At1g01440 At1g01440 in Arabidopsis thaliana

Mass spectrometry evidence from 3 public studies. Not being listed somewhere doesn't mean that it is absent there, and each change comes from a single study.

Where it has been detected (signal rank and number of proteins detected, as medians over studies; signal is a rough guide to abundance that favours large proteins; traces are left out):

- seedling | rank 4300 of 6300 (2 studies, 3900 to 4700)

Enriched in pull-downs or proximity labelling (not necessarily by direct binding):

- anti-GFP pull-downs from leaves of adult Arabidopsis thaliana plants inoculated with Pseudomonas syringae pv. tomato DC3000 hrcC- | YFP-RH3 pull-down vs untransformed control, Pst DC3000 hrcC- inoculated | quantified only in RH3 hrcC- (n=3)
- anti-GFP pull-downs from leaves of adult Arabidopsis thaliana plants inoculated with Pseudomonas syringae pv. tomato DC3000 (HopZ1a) | YFP-RH3 pull-down vs untransformed control, Pst DC3000 (HopZ1a) inoculated | quantified only in RH3 HopZ1a (n=3)